# nspg-10 (Secreted protein) in Caenorhabditis elegans

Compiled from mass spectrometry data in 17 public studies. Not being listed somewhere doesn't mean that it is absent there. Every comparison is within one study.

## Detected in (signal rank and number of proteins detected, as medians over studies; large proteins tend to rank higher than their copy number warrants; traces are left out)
  intestine  rank 450 of 2100 (1 study)
  whole worm  rank 580 of 1400 (1 study)
  whole organism  rank 1200 of 4300 (4 studies, 840 to 1300)
  L4 larva  rank 740 of 1700 (1 study)
  whole body  rank 730 of 1500 (4 studies, 590 to 1000)
  whole animal  rank 1500 of 5000 (3 studies, 1200 to 1900)
  adult worm  rank 1100 of 2100 (1 study)

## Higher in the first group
  day 6 vs day 0, wild type, in insoluble protein aggregates from Caenorhabditis elegans: 3.3-fold (n=3)
  vhl-1(ok161) mutant vs wild type, in young adult Caenorhabditis elegans worms: 1.5-fold (n=3)

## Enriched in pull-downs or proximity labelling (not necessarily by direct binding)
  ENDU-2::EGFP pull-down vs control pull-down, in anti-GFP immunoprecipitates from Caenorhabditis elegans animals: quantified only in ENDU-2 IP (n=2)

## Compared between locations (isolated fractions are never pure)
  gonad vs intestine, single-worm tissue, in Caenorhabditis elegans: quantified only in intestine, 1 worm (n=6)
  gonad vs intestine, in Caenorhabditis elegans: quantified only in intestine (n=3)